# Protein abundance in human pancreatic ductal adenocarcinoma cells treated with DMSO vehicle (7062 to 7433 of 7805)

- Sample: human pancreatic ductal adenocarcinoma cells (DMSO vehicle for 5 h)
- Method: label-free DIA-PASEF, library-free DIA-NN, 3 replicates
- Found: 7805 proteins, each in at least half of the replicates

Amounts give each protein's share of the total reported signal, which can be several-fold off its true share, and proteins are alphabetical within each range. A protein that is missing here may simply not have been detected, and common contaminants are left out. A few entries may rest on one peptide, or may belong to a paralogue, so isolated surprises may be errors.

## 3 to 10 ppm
Gene name,Description
ABCA4,Retinal-specific phospholipid-transporting ATPase ABCA4
ABCC11,ATP-binding cassette sub-family C member 11
ABITRAM,Protein Abitram
ADAM22,Disintegrin and metalloproteinase domain-containing protein 22
ADCY6,Adenylate cyclase type 6
AEN,Apoptosis-enhancing nuclease
AGA,N(4)-(beta-N-acetylglucosaminyl)-L-asparaginase
AGO3,Protein argonaute-3
AIF1L,Allograft inflammatory factor 1-like
AKT3,RAC-gamma serine/threonine-protein kinase
ANGEL1,Protein angel homolog 1
ANKRD26,Ankyrin repeat domain-containing protein 26
ANKRD39,Ankyrin repeat domain-containing protein 39
ARHGAP11A,Rho GTPase-activating protein 11A
ARHGAP39,Rho GTPase-activating protein 39
ARHGEF4,Rho guanine nucleotide exchange factor 4
ARHGEF6,Rho guanine nucleotide exchange factor 6
ARVCF,Splicing regulator ARVCF
ASB3,Ankyrin repeat and SOCS box protein 3
ATG4A,Cysteine protease ATG4A
AZI2,5-azacytidine-induced protein 2
B3GLCT,"Beta-1,3-glucosyltransferase"
B4GALT4,"Beta-1,4-galactosyltransferase 4"
B9D1,B9 domain-containing protein 1
BLOC1S2,Biogenesis of lysosome-related organelles complex 1 subunit 2
BMP2K,BMP-2-inducible protein kinase
C1orf50,Uncharacterized protein C1orf50
C2CD2L,Phospholipid transfer protein C2CD2L
CAPN15,Calpain-15
CCDC28B,Coiled-coil domain-containing protein 28B
CCNT2,Cyclin-T2
CCPG1,Cell cycle progression protein 1
CD99,CD99 antigen
CEP112,Centrosomal protein of 112 kDa
CEP68,Centrosomal protein of 68 kDa
CFAP97,Cilia- and flagella-associated protein 97
CGRRF1,Cell growth regulator with RING finger domain protein 1
CLCN3,H(+)/Cl(-) exchange transporter 3
CLK4,Dual specificity protein kinase CLK4
CNEP1R1,Nuclear envelope phosphatase-regulatory subunit 1
CNOT6,CCR4-NOT transcription complex subunit 6
CNPY4,Protein canopy homolog 4
CRACR2A,EF-hand calcium-binding domain-containing protein 4B
CSNK1G1,Casein kinase I isoform gamma-1
CYP4V2,Cytochrome P450 4V2
DENND6A,Protein DENND6A
DGKD,Diacylglycerol kinase delta
DHRS13,Dehydrogenase/reductase SDR family member 13
DMWD,Dystrophia myotonica WD repeat-containing protein
DNAJB9,DnaJ homolog subfamily B member 9
DNAJC30,"DnaJ homolog subfamily C member 30, mitochondrial"
DOK1,Docking protein 1
DPAGT1,UDP-N-acetylglucosamine--dolichyl-phosphate N-acetylglucosaminephosphotransferase
DTX3,Probable E3 ubiquitin-protein ligase DTX3
DUS4L,tRNA-dihydrouridine(20a/20b) synthase [NAD(P)+]-like
ECM1,Extracellular matrix protein 1
EDEM1,ER degradation-enhancing alpha-mannosidase-like protein 1
EEF2KMT,Protein-lysine N-methyltransferase EEF2KMT
EHHADH,Peroxisomal bifunctional enzyme
ESCO1,N-acetyltransferase ESCO1
ETFRF1,Electron transfer flavoprotein regulatory factor 1
ETV4,ETS translocation variant 4
EXTL3,Exostosin-like 3
FAM185A,Protein FAM185A
FBXL16,F-box/LRR-repeat protein 16
FBXL4,F-box/LRR-repeat protein 4
FBXO46,F-box only protein 46
FBXO9,F-box only protein 9
FBXW8,F-box/WD repeat-containing protein 8
FGD6,"FYVE, RhoGEF and PH domain-containing protein 6"
GABARAP,Gamma-aminobutyric acid receptor-associated protein
GAL,Galanin peptides
GALNT7,N-acetylgalactosaminyltransferase 7
GATA4,Transcription factor GATA-4
GLRX2,"Glutaredoxin-2, mitochondrial"
GNA12,Guanine nucleotide-binding protein subunit alpha-12
GTF2H2,General transcription factor IIH subunit 2
HAUS3,HAUS augmin-like complex subunit 3
HENMT1,Small RNA 2'-O-methyltransferase
HSP90AB2P,Putative heat shock protein HSP 90-beta 2
IFT46,Intraflagellar transport protein 46 homolog
IFT57,Intraflagellar transport protein 57 homolog
INTS15,Integrator complex subunit 15
IP6K1,Inositol hexakisphosphate kinase 1
IPP,Actin-binding protein IPP
IRS2,Insulin receptor substrate 2
KAT6A,Histone acetyltransferase KAT6A
KBTBD4,Kelch repeat and BTB domain-containing protein 4
KBTBD7,Kelch repeat and BTB domain-containing protein 7
KDM4B,Lysine-specific demethylase 4B
KMT2C,Histone-lysine N-methyltransferase 2C
KMT5C,Histone-lysine N-methyltransferase KMT5C
LIPT2,"Octanoyl-[acyl-carrier-protein]:protein N-octanoyltransferase LIPT2, mitochondrial"
LMBR1,Limb region 1 protein homolog
LRFN1,Leucine-rich repeat and fibronectin type III domain-containing protein 1
LRP4,Low-density lipoprotein receptor-related protein 4
LRP5,Low-density lipoprotein receptor-related protein 5
LRP8,Low-density lipoprotein receptor-related protein 8
LRRC8B,Volume-regulated anion channel subunit LRRC8B
LTBP3,Latent-transforming growth factor beta-binding protein 3
LYST,Lysosomal-trafficking regulator
MAN2B2,Epididymis-specific alpha-mannosidase
MAP7,Ensconsin
MARCHF6,E3 ubiquitin-protein ligase MARCHF6
MARCHF7,E3 ubiquitin-protein ligase MARCHF7
MARVELD2,MARVEL domain-containing protein 2
MAST3,Microtubule-associated serine/threonine-protein kinase 3
MBP,Myelin basic protein
MBTPS1,Membrane-bound transcription factor site-1 protease
MCM8,DNA helicase MCM8
MED19,Mediator of RNA polymerase II transcription subunit 19
MEIS2,Homeobox protein Meis2
MIB2,E3 ubiquitin-protein ligase MIB2
MIX23,Protein MIX23
MLXIP,MLX-interacting protein
MNT,Max-binding protein MNT
MPP7,MAGUK p55 subfamily member 7
MRNIP,MRN complex-interacting protein
MTHFSD,Methenyltetrahydrofolate synthase domain-containing protein
MYBL2,Myb-related protein B
MYC,Myc proto-oncogene protein
MYO10,Unconventional myosin-X
MYO19,Unconventional myosin-XIX
NAA40,N-alpha-acetyltransferase 40
NANP,N-acylneuraminate-9-phosphatase
NARF,Nuclear prelamin A recognition factor
NDOR1,NADPH-dependent diflavin oxidoreductase 1
NDST2,Bifunctional heparan sulfate N-deacetylase/N-sulfotransferase 2
NDUFV3,"NADH dehydrogenase [ubiquinone] flavoprotein 3, mitochondrial"
NEK1,Serine/threonine-protein kinase Nek1
NET1,Neuroepithelial cell-transforming gene 1 protein
NFASC,Neurofascin
NKD2,Protein naked cuticle homolog 2
NPAT,Protein NPAT
NRP2,Neuropilin-2
NUAK2,NUAK family SNF1-like kinase 2
NUDT15,Nucleotide triphosphate diphosphatase NUDT15
NUDT22,Uridine diphosphate glucose pyrophosphatase NUDT22
OAF,Out at first protein homolog
OBI1,ORC ubiquitin ligase 1
OBSCN,Obscurin
OSCP1,Protein OSCP1
PABIR1,PPP2R1A-PPP2R2A-interacting phosphatase regulator 1
PALB2,Partner and localizer of BRCA2
PARD6A,Partitioning defective 6 homolog alpha
PBLD,Phenazine biosynthesis-like domain-containing protein
PCMTD2,Protein-L-isoaspartate O-methyltransferase domain-containing protein 2
PCNX3,Pecanex-like protein 3
PDE10A,"cAMP and cAMP-inhibited cGMP 3',5'-cyclic phosphodiesterase 10A"
PDK2,"[Pyruvate dehydrogenase (acetyl-transferring)] kinase isozyme 2, mitochondrial"
PGAP1,GPI inositol-deacylase
PGM2L1,"Glucose 1,6-bisphosphate synthase"
PGM5,Phosphoglucomutase-like protein 5
PHF20,PHD finger protein 20
PIAS3,E3 SUMO-protein ligase PIAS3
PIK3C2B,Phosphatidylinositol 4-phosphate 3-kinase C2 domain-containing subunit beta
PLAU,Urokinase-type plasminogen activator
PLCB1,"1-phosphatidylinositol 4,5-bisphosphate phosphodiesterase beta-1"
POLR2D,DNA-directed RNA polymerase II subunit RPB4
POLR3E,DNA-directed RNA polymerase III subunit RPC5
PPP1R14A,Protein phosphatase 1 regulatory subunit 14A
PPP2R3C,Serine/threonine-protein phosphatase 2A regulatory subunit B'' subunit gamma
PRDM16,Histone-lysine N-methyltransferase PRDM16
PRKCE,Protein kinase C epsilon type
PRMT9,Protein arginine N-methyltransferase 9
PRXL2A,Peroxiredoxin-like 2A
PSEN2,Presenilin-2
PSMC3IP,Homologous-pairing protein 2 homolog
R3HDM4,R3H domain-containing protein 4
RAB38,Ras-related protein Rab-38
RAD51B,DNA repair protein RAD51 homolog 2
RAD51D,DNA repair protein RAD51 homolog 4
RAP1GAP2,Rap1 GTPase-activating protein 2
RASA2,Ras GTPase-activating protein 2
REST,RE1-silencing transcription factor
REXO1,RNA exonuclease 1 homolog
RGS12,Regulator of G-protein signaling 12
RHOD,Rho-related GTP-binding protein RhoD
RMDN2,Regulator of microtubule dynamics protein 2
RNF185,E3 ubiquitin-protein ligase RNF185
ROBO3,Roundabout homolog 3
ROGDI,Protein rogdi homolog
RTN1,Reticulon-1
RUFY3,Protein RUFY3
S100PBP,S100P-binding protein
SAV1,Protein salvador homolog 1
SBK2,Serine/threonine-protein kinase SBK2
SCNN1A,Epithelial sodium channel subunit alpha
SELENOS,Selenoprotein S
SEMA4B,Semaphorin-4B
SENP7,Sentrin-specific protease 7
SEPTIN3,Neuronal-specific septin-3
SERGEF,Secretion-regulating guanine nucleotide exchange factor
SETD1B,Histone-lysine N-methyltransferase SETD1B
SETD5,Histone-lysine N-methyltransferase SETD5
SH3BP5,SH3 domain-binding protein 5
SHFL,Shiftless antiviral inhibitor of ribosomal frameshifting protein
SIK1,Serine/threonine-protein kinase SIK1
SKA1,SKA complex subunit 1
SKA3,Spindle and kinetochore-associated protein 3
SKAP2,Src kinase-associated phosphoprotein 2
SLC25A21,Mitochondrial 2-oxodicarboxylate carrier
SLC25A40,Mitochondrial glutathione transporter SLC25A40
SLC29A3,Equilibrative nucleoside transporter 3
SLC45A3,Solute carrier family 45 member 3
SLC4A11,Solute carrier family 4 member 11
SLC6A9,Sodium- and chloride-dependent glycine transporter 1
SMAD2,Mothers against decapentaplegic homolog 2
SMAGP,Small cell adhesion glycoprotein
SNAPC1,snRNA-activating protein complex subunit 1
SNX19,Sorting nexin-19
SOX12,Transcription factor SOX-12
SPATA2,Spermatogenesis-associated protein 2
SPDL1,Protein Spindly
SPICE1,Spindle and centriole-associated protein 1
SPP2,Secreted phosphoprotein 24
SREBF1,Sterol regulatory element-binding protein 1
SSH2,Protein phosphatase Slingshot homolog 2
ST13P4,Putative protein FAM10A4
ST3GAL4,"CMP-N-acetylneuraminate-beta-galactosamide-alpha-2,3-sialyltransferase 4"
STK35,Serine/threonine-protein kinase 35
STK40,Serine/threonine-protein kinase 40
SUCO,SUN domain-containing ossification factor
SUFU,Suppressor of fused homolog
SYS1,Protein SYS1 homolog
SYT7,Synaptotagmin-7
TAF10,Transcription initiation factor TFIID subunit 10
TAF1B,TATA box-binding protein-associated factor RNA polymerase I subunit B
TAGLN3,Transgelin-3
TANGO2,Transport and Golgi organization protein 2 homolog
TCTN2,Tectonic-2
TFDP2,Transcription factor Dp-2
TGFBR1,TGF-beta receptor type-1
THEMIS2,Protein THEMIS2
THUMPD2,U6 snRNA (guanine-N(2))-methyltransferase THUMPD2
TIAM1,Rho guanine nucleotide exchange factor TIAM1
TM7SF2,Delta(14)-sterol reductase TM7SF2
TMCC1,Transmembrane and coiled-coil domains protein 1
TMCO6,Transmembrane and coiled-coil domain-containing protein 6
TMEM128,Transmembrane protein 128
TMEM222,Transmembrane protein 222
TMEM248,Transmembrane protein 248
TNKS,Poly [ADP-ribose] polymerase tankyrase-1
TOB1,Protein Tob1
TPGS1,Tubulin polyglutamylase complex subunit 1
TRAF3,TNF receptor-associated factor 3
TRAF3IP1,TRAF3-interacting protein 1
TRAF4,TNF receptor-associated factor 4
TRAF7,E3 ubiquitin-protein ligase TRAF7
TRAFD1,TRAF-type zinc finger domain-containing protein 1
TRAPPC6A,Trafficking protein particle complex subunit 6A
TRIM13,E3 ubiquitin-protein ligase TRIM13
TRMT12,tRNA wybutosine-synthesizing protein 2 homolog
TSNARE1,t-SNARE domain-containing protein 1
TSPAN15,Tetraspanin-15
TUBA8,Tubulin alpha-8 chain
TVP23B,Golgi apparatus membrane protein TVP23 homolog B
TXNL4B,Thioredoxin-like protein 4B
UBE2E2,Ubiquitin-conjugating enzyme E2 E2
UBL3,Ubiquitin-like protein 3
UBN2,Ubinuclein-2
UBTD2,Ubiquitin domain-containing protein 2
ULBP3,UL16-binding protein 3
ULK3,Serine/threonine-protein kinase ULK3
VEPH1,Ventricular zone-expressed PH domain-containing protein homolog 1
VPS37C,Vacuolar protein sorting-associated protein 37C
YY1AP1,YY1-associated protein 1
ZBED5,Zinc finger BED domain-containing protein 5
ZBED6,Zinc finger BED domain-containing protein 6
ZBTB40,Zinc finger and BTB domain-containing protein 40
ZCCHC24,Zinc finger CCHC domain-containing protein 24
ZDHHC4,Palmitoyltransferase ZDHHC4
ZDHHC9,Palmitoyltransferase ZDHHC9
ZFP30,Zinc finger protein 30 homolog
ZFPM1,Zinc finger protein ZFPM1
ZNF131,Zinc finger protein 131
ZNF195,Zinc finger protein 195
ZNF229,Zinc finger protein 229
ZNF331,Zinc finger protein 331
ZNF444,Zinc finger protein 444
ZNF511,Zinc finger protein 511
ZNF568,Zinc finger protein 568
ZNF581,Zinc finger protein 581
ZNF606,Zinc finger protein 606
ZNF623,Zinc finger protein 623
ZNF639,Zinc finger protein 639
ZNF654,Zinc finger protein 654
ZNF655,Zinc finger protein 655
ZNF8,Zinc finger protein 8
ZNF865,Zinc finger protein 865
ZWINT,Outer kinetochore KNL1 complex subunit ZWINT

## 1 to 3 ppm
Gene,Description
AASDH,Beta-alanine-activating enzyme
AIRIM,AFG2-interacting ribosome maturation factor
ARHGAP44,Rho GTPase-activating protein 44
ARHGEF26,Rho guanine nucleotide exchange factor 26
ARSB,Arylsulfatase B
ASXL1,Polycomb group protein ASXL1
ATP9B,Probable phospholipid-transporting ATPase IIB
BCL2L11,Bcl-2-like protein 11
BMERB1,bMERB domain-containing protein 1
BRCA1,Breast cancer type 1 susceptibility protein
BRF1,Transcription factor IIIB 90 kDa subunit
BRIP1,Fanconi anemia group J protein
BTBD9,BTB/POZ domain-containing protein 9
BTN3A3,Butyrophilin subfamily 3 member A3
C6orf47,Uncharacterized protein C6orf47
CACNB3,Voltage-dependent L-type calcium channel subunit beta-3
CCDC174,Coiled-coil domain-containing protein 174
CCDC77,Coiled-coil domain-containing protein 77
CCDC85C,Coiled-coil domain-containing protein 85C
CCHCR1,Coiled-coil alpha-helical rod protein 1
CENPT,Centromere protein T
CEP85,Centrosomal protein of 85 kDa
CTDSP2,Carboxy-terminal domain RNA polymerase II polypeptide A small phosphatase 2
DCLK2,Serine/threonine-protein kinase DCLK2
DGAT1,Diacylglycerol O-acyltransferase 1
DISP2,Protein dispatched homolog 2
E2F6,Transcription factor E2F6
EPPK1,Epiplakin
ESCO2,N-acetyltransferase ESCO2
EVI5,Ecotropic viral integration site 5 protein homolog
FANCL,E3 ubiquitin-protein ligase FANCL
FDX2,"Ferredoxin-2, mitochondrial"
GLCCI1,Glucocorticoid-induced transcript 1 protein
GPANK1,G patch domain and ankyrin repeat-containing protein 1
HACD1,Very-long-chain (3R)-3-hydroxyacyl-CoA dehydratase 1
HECA,Headcase protein homolog
HLA-H,"Putative HLA class I histocompatibility antigen, alpha chain H"
HOMER2,Homer protein homolog 2
HOOK2,Protein Hook homolog 2
IFNAR1,Interferon alpha/beta receptor 1
ITPKA,Inositol-trisphosphate 3-kinase A
JAG2,Protein jagged-2
KLHL8,Kelch-like protein 8
KNDC1,Kinase non-catalytic C-lobe domain-containing protein 1
LRRC20,Leucine-rich repeat-containing protein 20
LRRC42,Leucine-rich repeat-containing protein 42
MAGEH1,Melanoma-associated antigen H1
MED13L,Mediator of RNA polymerase II transcription subunit 13-like
MRPS18C,Small ribosomal subunit protein bS18m
NIPA1,Magnesium transporter NIPA1
NSMCE2,E3 SUMO-protein ligase NSE2
PKIG,cAMP-dependent protein kinase inhibitor gamma
PNMA8A,Paraneoplastic antigen-like protein 8A
POLL,DNA polymerase lambda
PORCN,Protein-serine O-palmitoleoyltransferase porcupine
PPFIA3,Liprin-alpha-3
PPP1R12B,Protein phosphatase 1 regulatory subunit 12B
PRICKLE3,Prickle planar cell polarity protein 3
RTN4RL2,Reticulon-4 receptor-like 2
S100A9,Protein S100-A9
SIPA1L1,Signal-induced proliferation-associated 1-like protein 1
SLC25A38,Mitochondrial glycine transporter
SOS2,Son of sevenless homolog 2
SPAG1,Sperm-associated antigen 1
SPRED1,"Sprouty-related, EVH1 domain-containing protein 1"
THSD1,Thrombospondin type-1 domain-containing protein 1
TMEM97,Sigma intracellular receptor 2
TNFAIP1,BTB/POZ domain-containing adapter for CUL3-mediated RhoA degradation protein 2
TNK2,Activated CDC42 kinase 1
TOMM40L,Mitochondrial import receptor subunit TOM40B
TYRO3,Tyrosine-protein kinase receptor TYRO3
UBASH3A,Ubiquitin-associated and SH3 domain-containing protein A
USP51,Ubiquitin carboxyl-terminal hydrolase 51
VPS72,Vacuolar protein sorting-associated protein 72 homolog
WHAMM,"WASP homolog-associated protein with actin, membranes and microtubules"
ZHX2,Zinc fingers and homeoboxes protein 2
ZNF12,Zinc finger protein 12
ZNF133,Zinc finger protein 133
ZNF773,Zinc finger protein 773
ZRSR2,U2 small nuclear ribonucleoprotein auxiliary factor 35 kDa subunit-related protein 2
ZSCAN30,Zinc finger and SCAN domain-containing protein 30